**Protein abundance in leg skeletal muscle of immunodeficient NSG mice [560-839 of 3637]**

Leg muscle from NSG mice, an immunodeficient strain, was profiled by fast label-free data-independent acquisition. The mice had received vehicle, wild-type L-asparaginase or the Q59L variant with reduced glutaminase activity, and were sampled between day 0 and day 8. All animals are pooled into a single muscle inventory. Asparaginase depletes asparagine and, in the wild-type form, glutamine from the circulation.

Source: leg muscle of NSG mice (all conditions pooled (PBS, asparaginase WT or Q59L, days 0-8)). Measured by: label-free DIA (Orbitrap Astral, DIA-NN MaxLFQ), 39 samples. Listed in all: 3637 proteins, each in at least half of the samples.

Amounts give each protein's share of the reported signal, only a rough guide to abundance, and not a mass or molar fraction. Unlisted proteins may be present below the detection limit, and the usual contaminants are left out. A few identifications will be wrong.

560. Serbp1, SERPINE1 mRNA-binding protein 1	110 ppm
561. Apoo, MICOS complex subunit Mic26	110 ppm
562. Psmc4, 26S proteasome regulatory subunit 6B	110 ppm
563. Actn4, Alpha-actinin-4	110 ppm
564. Tf, Serotransferrin	110 ppm
565. Tuba1a, Tubulin alpha-1A chain	110 ppm
566. Eef1g, Elongation factor 1-gamma	110 ppm
567. H1-0, Histone H1.0	110 ppm
568. Lzic, Protein LZIC	110 ppm
569. Gpx4, Phospholipid hydroperoxide glutathione peroxidase GPX4	110 ppm
570. Psmc2, 26S proteasome regulatory subunit 7	110 ppm
571. Eif1, Eukaryotic translation initiation factor 1	110 ppm
572. Rps14, Small ribosomal subunit protein uS11	110 ppm
573. Camk2a, Calcium/calmodulin-dependent protein kinase type II subunit alpha	110 ppm
574. Ensa, Alpha-endosulfine	110 ppm
575. Psma1, Proteasome subunit alpha type-1	110 ppm
576. Dhdh, Trans-1,2-dihydrobenzene-1,2-diol dehydrogenase	110 ppm
577. Rad23a, UV excision repair protein RAD23 homolog A	110 ppm
578. Rpl13a, Large ribosomal subunit protein uL13	110 ppm
579. B2m, Beta-2-microglobulin	110 ppm
580. Myl12b, Myosin regulatory light chain 12B	110 ppm
581. Asrgl1, Isoaspartyl peptidase/L-asparaginase	110 ppm
582. Rps15a, Small ribosomal subunit protein uS8	110 ppm
583. Rab35, Ras-related protein Rab-35	110 ppm, seen in 36 of 39
584. Cp, Ceruloplasmin	110 ppm
585. Klc4, Kinesin light chain 4	110 ppm
586. Pc, Pyruvate carboxylase, mitochondrial	110 ppm
587. Gid8, Glucose-induced degradation protein 8 homolog	110 ppm, seen in 37 of 39
588. Ptms, Parathymosin	110 ppm, seen in 36 of 39
589. H2az1/H2az2, Histone H2A.Z	110 ppm
590. Set, Protein SET	110 ppm
591. Pafah1b1, Platelet-activating factor acetylhydrolase IB subunit beta	110 ppm
592. Dnpep, Aspartyl aminopeptidase	110 ppm
593. Camk2g, Calcium/calmodulin-dependent protein kinase type II subunit gamma	100 ppm
594. Pabpc4, Polyadenylate-binding protein	100 ppm
595. Tkt, Transketolase	100 ppm
596. Marcks, Myristoylated alanine-rich C-kinase substrate	100 ppm
597. Tst, Thiosulfate sulfurtransferase	100 ppm
598. Kgd4, Alpha-ketoglutarate dehydrogenase component 4	100 ppm
599. Pdp1, [Pyruvate dehydrogenase [acetyl-transferring]]-phosphatase 1, mitochondrial	100 ppm
600. Pcmt1, Protein-L-isoaspartate(D-aspartate) O-methyltransferase	100 ppm
601. Fus, RNA-binding protein FUS	100 ppm
602. Grb2, Growth factor receptor-bound protein 2	100 ppm
603. Cldn2, Claudin-2	100 ppm, seen in 30 of 39
604. Myoz2, Myozenin-2	100 ppm
605. Cct2, T-complex protein 1 subunit beta	100 ppm
606. Cap2, Adenylyl cyclase-associated protein 2	100 ppm
607. Nans, N-acetylneuraminate-9-phosphate synthase	100 ppm
608. Fetub, Fetuin-B	100 ppm
609. Psmc5, 26S proteasome regulatory subunit 8	100 ppm
610. Pgam1, Phosphoglycerate mutase 1	100 ppm
611. Camk2b, Calcium/calmodulin-dependent protein kinase type II subunit beta	100 ppm
612. Col6a3, Collagen alpha-3(VI) chain	100 ppm
613. Fitm1, Fat storage-inducing transmembrane protein 1	100 ppm
614. Cd36, Platelet glycoprotein 4	99 ppm
615. Apeh, Acylamino-acid-releasing enzyme	99 ppm
616. Rpl7a, Large ribosomal subunit protein eL8	99 ppm
617. Ehd2, EH domain-containing protein 2	98 ppm
618. Ralgapb, Ral GTPase-activating protein subunit beta	98 ppm, seen in 25 of 39
619. Tmsb4x, Thymosin beta-4	98 ppm
620. Endog, Endonuclease G, mitochondrial	98 ppm
621. Mapt, Microtubule-associated protein tau	98 ppm
622. Slc37a4, Solute carrier family 37 (Glucose-6-phosphate transporter), member 4	97 ppm
623. Mcts1, Malignant T-cell-amplified sequence 1	96 ppm
624. Aars1, Alanine--tRNA ligase, cytoplasmic	96 ppm
625. Cast, Calpastatin	96 ppm
626. Ndufb4, NADH dehydrogenase [ubiquinone] 1 beta subcomplex subunit 4	96 ppm
627. Oat, Ornithine aminotransferase, mitochondrial	95 ppm
628. Isca2, Iron-sulfur cluster assembly 2 homolog, mitochondrial	95 ppm
629. Capns1, Calpain small subunit 1	95 ppm
630. Tpm3-rs7, Tropomyosin 3, related sequence 7	94 ppm
631. Dmd, Dystrophin	94 ppm
632. Ube2k, Ubiquitin-conjugating enzyme E2 K	94 ppm
633. Lap3, Cytosol aminopeptidase	93 ppm
634. Rps8, Small ribosomal subunit protein eS8	93 ppm
635. Dbt, Lipoamide acyltransferase component of branched-chain alpha-keto acid dehydrogenase complex, mitochondrial	92 ppm
636. Bgn, Biglycan	92 ppm
637. Ccdc124, Coiled-coil domain-containing protein 124	92 ppm
638. Pdpr, Pyruvate dehydrogenase phosphatase regulatory subunit, mitochondrial	91 ppm
639. Psmd2, 26S proteasome non-ATPase regulatory subunit 2	91 ppm
640. Phkg1, Phosphorylase b kinase gamma catalytic chain, skeletal muscle/heart isoform	91 ppm
641. Ywhah, 14-3-3 protein eta	91 ppm
642. Cops7a, COP9 signalosome complex subunit 7a	91 ppm
643. Ckb, Creatine kinase B-type	91 ppm
644. Me3, NADP-dependent malic enzyme, mitochondrial	91 ppm
645. Napa, Alpha-soluble NSF attachment protein	91 ppm
646. Vtn, Vitronectin	91 ppm
647. Cdh13, Cadherin-13	91 ppm
648. Uchl3, Ubiquitin carboxyl-terminal hydrolase isozyme L3	91 ppm
649. Gstz1, Maleylacetoacetate isomerase	91 ppm
650. Gars1, Glycine--tRNA ligase	90 ppm
651. Pgd, 6-phosphogluconate dehydrogenase, decarboxylating	90 ppm
652. Prps2, Ribose-phosphate pyrophosphokinase 2	90 ppm
653. Fahd1, Oxaloacetate tautomerase FAHD1, mitochondrial	90 ppm
654. Psma2, Proteasome subunit alpha type-2	90 ppm
655. Dusp23, Dual specificity protein phosphatase 23	89 ppm
656. Mrpl12, Large ribosomal subunit protein bL12m	89 ppm
657. Slc39a11, Zinc transporter ZIP11	89 ppm
658. Psap, Prosaposin	89 ppm, seen in 38 of 39
659. Lasp1, LIM and SH3 domain protein 1	89 ppm
660. Prorsd1, Prolyl-tRNA synthetase associated domain-containing protein 1	89 ppm
661. Czib, CXXC motif containing zinc binding protein	89 ppm
662. Phospho1, Phosphoethanolamine/phosphocholine phosphatase	89 ppm
663. Oplah, 5-oxoprolinase	89 ppm
664. Col6a2, Collagen alpha-2(VI) chain	89 ppm
665. Hkdc1, Hexokinase HKDC1	88 ppm, seen in 27 of 39
666. Flna, Filamin-A	88 ppm
667. Syncrip, Heterogeneous nuclear ribonucleoprotein Q	88 ppm
668. Rab1a, Ras-related protein Rab-1A	88 ppm
669. Eif2s1, Eukaryotic translation initiation factor 2 subunit 1	87 ppm
670. Selenbp1, Methanethiol oxidase	87 ppm
671. Mat2a, S-adenosylmethionine synthase isoform type-2	87 ppm
672. F13a1, Coagulation factor XIII A chain	87 ppm
673. Stbd1, Starch-binding domain-containing protein 1	87 ppm
674. Ahnak2, AHNAK nucleoprotein 2	87 ppm
675. Rpl5, Large ribosomal subunit protein uL18	87 ppm
676. Arpc4, Actin-related protein 2/3 complex subunit 4	87 ppm
677. Camk2d, Calcium/calmodulin-dependent protein kinase type II subunit delta	87 ppm
678. Fsd2, Fibronectin type III and SPRY domain-containing protein 2	86 ppm
679. Glul, Glutamine synthetase	85 ppm
680. Mbp, Myelin basic protein	85 ppm
681. Rpl18, Large ribosomal subunit protein eL18	85 ppm
682. Bola1, BolA-like protein 1	85 ppm
683. Mvp, Major vault protein	85 ppm
684. Naxe, NAD(P)H-hydrate epimerase	85 ppm
685. Eef1b, Elongation factor 1-beta	85 ppm
686. Aprt, Adenine phosphoribosyltransferase	85 ppm
687. Cltb, Clathrin light chain B	85 ppm
688. Cmpk1, UMP-CMP kinase	85 ppm
689. Dhrs4, Dehydrogenase/reductase SDR family member 4	84 ppm
690. Yars1, Tyrosine--tRNA ligase, cytoplasmic	84 ppm
691. Rps19, Small ribosomal subunit protein eS19	84 ppm
692. Rplp0, Large ribosomal subunit protein uL10	84 ppm
693. Apoh, Beta-2-glycoprotein 1	84 ppm
694. Asb6, Ankyrin repeat and SOCS box protein 6	83 ppm, seen in 25 of 39
695. Ndufb7, NADH dehydrogenase [ubiquinone] 1 beta subcomplex subunit 7	83 ppm
696. Snta1, Alpha-1-syntrophin	83 ppm
697. Auh, Methylglutaconyl-CoA hydratase, mitochondrial	83 ppm
698. Cnpy2, Protein canopy homolog 2	83 ppm
699. Msrb3, Methionine-R-sulfoxide reductase B3, mitochondrial	83 ppm
700. Mapk14, Mitogen-activated protein kinase 14	82 ppm
701. Hnrnph1, Heterogeneous nuclear ribonucleoprotein H	82 ppm
702. Capn1, Calpain-1 catalytic subunit	82 ppm
703. Rcsd1, CapZ-interacting protein	82 ppm
704. Rps7, Small ribosomal subunit protein eS7	82 ppm, seen in 36 of 39
705. Anp32a, Acidic leucine-rich nuclear phosphoprotein 32 family member A	82 ppm
706. Txnrd1, Thioredoxin reductase 1, cytoplasmic	82 ppm
707. Psmd7, 26S proteasome non-ATPase regulatory subunit 7	81 ppm
708. Sra1, Steroid receptor RNA activator 1	81 ppm
709. Timm13, Mitochondrial import inner membrane translocase subunit Tim13	81 ppm
710. Lonp1, Lon protease homolog, mitochondrial	81 ppm
711. Rps23, Small ribosomal subunit protein uS12	81 ppm
712. Pitpna, Phosphatidylinositol transfer protein alpha isoform	81 ppm
713. Dars1, Aspartate--tRNA ligase, cytoplasmic	81 ppm
714. Snrpd3, Small nuclear ribonucleoprotein Sm D3	81 ppm
715. Eppk1, Epiplakin	81 ppm
716. Sorbs2, Sorbin and SH3 domain-containing protein 2	81 ppm
717. Samm50, Sorting and assembly machinery component 50 homolog	81 ppm
718. Hagh, Hydroxyacylglutathione hydrolase, mitochondrial	80 ppm
719. Eml1, Echinoderm microtubule-associated protein-like 1	80 ppm
720. Phka1, Phosphorylase b kinase regulatory subunit alpha, skeletal muscle isoform	80 ppm
721. Sumo2, Small ubiquitin-related modifier 2	80 ppm
722. Ca1, Carbonic anhydrase 1	80 ppm
723. Myh7, Myosin-7	80 ppm, seen in 36 of 39
724. Wipi1, WD repeat domain phosphoinositide-interacting protein 1	80 ppm, seen in 25 of 39
725. Myorg, Myogenesis-regulating glycosidase	80 ppm
726. Eci2, Enoyl-CoA delta isomerase 2	79 ppm
727. Eif5, Eukaryotic translation initiation factor 5	79 ppm
728. Prep, Prolyl endopeptidase	79 ppm
729. Akr1b7, Aldo-keto reductase family 1 member B7	79 ppm, seen in 29 of 39
730. Ptges3l, Putative protein PTGES3L	79 ppm
731. Acyp1, Acylphosphatase-1	79 ppm
732. Atp5mk, ATP synthase F(0) complex subunit k, mitochondrial	79 ppm
733. Rps6, Small ribosomal subunit protein eS6	78 ppm
734. Prkaca, cAMP-dependent protein kinase catalytic subunit alpha	78 ppm
735. Adi1, Acireductone dioxygenase	78 ppm
736. Lman2, Vesicular integral-membrane protein VIP36	78 ppm, seen in 36 of 39
737. Ddx19a, ATP-dependent RNA helicase DDX19A	78 ppm
738. Eml2, Echinoderm microtubule-associated protein-like 2	78 ppm
739. Mypn, Myopalladin	77 ppm
740. Rps13, Small ribosomal subunit protein uS15	77 ppm
741. Mesd, LRP chaperone MESD	77 ppm
742. Rpl15, Large ribosomal subunit protein eL15	77 ppm
743. Dsp, Desmoplakin	77 ppm, seen in 32 of 39
744. Nnt, NAD(P) transhydrogenase, mitochondrial	77 ppm
745. Casq2, Calsequestrin-2	76 ppm
746. Afg2a, ATPase family gene 2 protein homolog A	76 ppm, seen in 29 of 39
747. Gphn, Gephyrin	76 ppm
748. H1-2, Histone H1.2	75 ppm
749. Vapb, Vesicle-associated membrane protein-associated protein B	75 ppm
750. Tgm2, Protein-glutamine gamma-glutamyltransferase 2	75 ppm
751. Azgp1, Zinc-alpha-2-glycoprotein	75 ppm
752. Myl6b, Myosin light chain 6B	75 ppm
753. Bckdha, 2-oxoisovalerate dehydrogenase subunit alpha, mitochondrial	75 ppm
754. Ppp1r7, Protein phosphatase 1 regulatory subunit 7	74 ppm
755. Cbx1, Chromobox protein homolog 1	74 ppm
756. Epm2a, Laforin	74 ppm
757. Unc45b, Protein unc-45 homolog B	74 ppm
758. Chmp4b, Charged multivesicular body protein 4b	74 ppm
759. Hsd17b8, (3R)-3-hydroxyacyl-CoA dehydrogenase	74 ppm
760. Eprs1, Bifunctional glutamate/proline--tRNA ligase	74 ppm
761. Pcbp2, Poly(rC)-binding protein 2	74 ppm
762. Rpl38, Large ribosomal subunit protein eL38	74 ppm
763. Mtco1, Cytochrome c oxidase subunit 1	74 ppm
764. Pea15, Astrocytic phosphoprotein PEA-15	74 ppm
765. Lrrc20, Leucine-rich repeat-containing protein 20	74 ppm
766. Tpm4, Tropomyosin alpha-4 chain	74 ppm
767. Aimp1, Aminoacyl tRNA synthase complex-interacting multifunctional protein 1	74 ppm
768. Nfu1, NFU1 iron-sulfur cluster scaffold homolog, mitochondrial	74 ppm
769. Cttn, Src substrate cortactin	73 ppm
770. Prxl2b, Prostamide/prostaglandin F synthase	73 ppm
771. Ubac1, Ubiquitin-associated domain-containing protein 1	73 ppm
772. Macrod1, ADP-ribose glycohydrolase MACROD1	73 ppm, seen in 26 of 39
773. Eif4e, Eukaryotic translation initiation factor 4E	73 ppm
774. Csde1, Cold shock domain-containing protein E1	73 ppm
775. Xirp1, Xin actin-binding repeat-containing protein 1	73 ppm
776. Npepl1, Probable aminopeptidase NPEPL1	73 ppm
777. Rps4x, Small ribosomal subunit protein eS4	72 ppm
778. Pafah1b2, Platelet-activating factor acetylhydrolase IB subunit alpha2	72 ppm
779. Rpl21, Large ribosomal subunit protein eL21	72 ppm
780. Suclg2, Succinate--CoA ligase [GDP-forming] subunit beta, mitochondrial	72 ppm
781. Hsd17b4, Peroxisomal multifunctional enzyme type 2	72 ppm
782. Acad10, Acyl-CoA dehydrogenase family member 10	71 ppm
783. Eif4h, Eukaryotic translation initiation factor 4H	71 ppm
784. Pdia4, Protein disulfide-isomerase A4	71 ppm
785. Nucb1, Nucleobindin-1	71 ppm
786. Nefl, Neurofilament light polypeptide	71 ppm
787. Ppp2r2a, Serine/threonine-protein phosphatase 2A 55 kDa regulatory subunit B alpha isoform	71 ppm
788. Rabif, Guanine nucleotide exchange factor MSS4	71 ppm, seen in 34 of 39
789. Rida, 2-iminobutanoate/2-iminopropanoate deaminase	71 ppm
790. Ppp3r1, Calcineurin subunit B type 1	71 ppm
791. Tuba8, Tubulin alpha-8 chain	71 ppm
792. Ube2b, Ubiquitin-conjugating enzyme E2 B	71 ppm
793. Dync1i2, Cytoplasmic dynein 1 intermediate chain 2	71 ppm
794. Hnrnpm, Heterogeneous nuclear ribonucleoprotein M	71 ppm
795. Blmh, Bleomycin hydrolase	70 ppm
796. Arpp19, cAMP-regulated phosphoprotein 19	70 ppm
797. Gnas, Guanine nucleotide-binding protein G(s) subunit alpha isoforms XLas	70 ppm
798. Tnxb, Tenascin XB	70 ppm
799. Psmd12, 26S proteasome non-ATPase regulatory subunit 12	70 ppm
800. Spryd4, SPRY domain-containing protein 4	70 ppm
801. Homer1, Homer protein homolog 1	70 ppm
802. Psmd14, 26S proteasome non-ATPase regulatory subunit 14	70 ppm
803. Tmem109, Voltage-gated monoatomic cation channel TMEM109	70 ppm, seen in 33 of 39
804. Plpbp, Pyridoxal phosphate homeostasis protein	69 ppm
805. Crkl, Crk-like protein	69 ppm
806. Dnaja3, DnaJ homolog subfamily A member 3, mitochondrial	69 ppm
807. Actr2, Actin-related protein 2	69 ppm
808. Dstn, Destrin	69 ppm
809. Rpl26, Large ribosomal subunit protein uL24	69 ppm
810. Vps35, Vacuolar protein sorting-associated protein 35	68 ppm
811. Znf638, Zinc finger protein 638	68 ppm, seen in 30 of 39
812. Serpinc1, Antithrombin-III	68 ppm
813. Tbcb, Tubulin-folding cofactor B	68 ppm
814. Akr1c20, Akr1c20 protein	68 ppm, seen in 28 of 39
815. Bpgm, Bisphosphoglycerate mutase	68 ppm
816. Lama2, Laminin subunit alpha-2	68 ppm
817. Rpl36, Large ribosomal subunit protein eL36	68 ppm, seen in 38 of 39
818. Hrg, Histidine-rich glycoprotein	67 ppm
819. Strap, Serine-threonine kinase receptor-associated protein	67 ppm
820. Gstk1, Glutathione S-transferase kappa 1	67 ppm
821. Pepd, Xaa-Pro dipeptidase	67 ppm
822. Anxa1, Annexin A1	67 ppm
823. Pa2g4, Proliferation-associated protein 2G4	67 ppm
824. Sgta, Small glutamine-rich tetratricopeptide repeat-containing protein alpha	67 ppm
825. Myoc, Myocilin	66 ppm
826. Nars1, Asparagine--tRNA ligase, cytoplasmic	66 ppm
827. Psmb3, Proteasome subunit beta type-3	66 ppm
828. Abce1, ATP-binding cassette sub-family E member 1	66 ppm
829. Hnrnpc, Heterogeneous nuclear ribonucleoproteins C1/C2	66 ppm
830. Hspa1b/Hspa1a, Heat shock 70 kDa protein 1B	66 ppm
831. Bdh1, D-beta-hydroxybutyrate dehydrogenase, mitochondrial	66 ppm
832. Ak2, Adenylate kinase 2, mitochondrial	66 ppm
833. Cct3, T-complex protein 1 subunit gamma	66 ppm
834. Dctn2, Dynactin subunit 2	66 ppm
835. Surf4, Surfeit locus protein 4	66 ppm
836. Rbbp9, Serine hydrolase RBBP9	66 ppm
837. Pfdn1, Prefoldin subunit 1	66 ppm
838. Comt, Catechol O-methyltransferase	66 ppm
839. Ethe1, Persulfide dioxygenase ETHE1, mitochondrial	66 ppm